Title: LTB4DH Leukotriene B4 12-hydroxydehydrogenase, isoform CRA_a, Homo sapiens [A0A024R172]

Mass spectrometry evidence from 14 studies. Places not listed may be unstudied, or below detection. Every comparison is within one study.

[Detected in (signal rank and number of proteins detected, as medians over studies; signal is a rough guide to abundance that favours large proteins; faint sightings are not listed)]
- liver microtissues; rank 88 of 1300 (1 study)
- liver perfusate; rank 120 of 170 (1 study)
- GAMG cells; rank 1100 of 7400 (1 study)
- coronary artery smooth muscle cells; rank 890 of 3600 (2 studies, 650 to 1100)
- U-87 MG cells; rank 1500 of 7400 (1 study)
- HMC3 cells; rank 1700 of 8200 (1 study)
- colon organoids; rank 1200 of 3300 (1 study)
- HaCaT cells; rank 2000 of 8400 (1 study)
- craniopharyngioma; rank 1800 of 5300 (1 study)
- colon mucosa; rank 1400 of 3100 (2 studies, 1200 to 1600)
- colon; rank 1500 of 3500 (2 studies, 1300 to 1700)
- pancreas; rank 1500 of 2600 (1 study)

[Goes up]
- human induced pluripotent stem cells undergoing hepatogenic differentiation; day 12 of hepatogenic differentiation vs day 0 undifferentiated: 16-fold (n=4)
- human induced pluripotent stem cells undergoing hepatogenic differentiation; day 12 of HC3X differentiation vs day 0 undifferentiated: 27-fold (n=4)
- human induced pluripotent stem cells undergoing hepatogenic differentiation; day 20 of HC3X differentiation vs day 0 undifferentiated: 48-fold (n=4)

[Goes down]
- formalin-fixed paraffin-embedded tissue from colorectal cancer patients; primary colorectal cancer tumour vs normal colon tissue: 1.8-fold (n=16)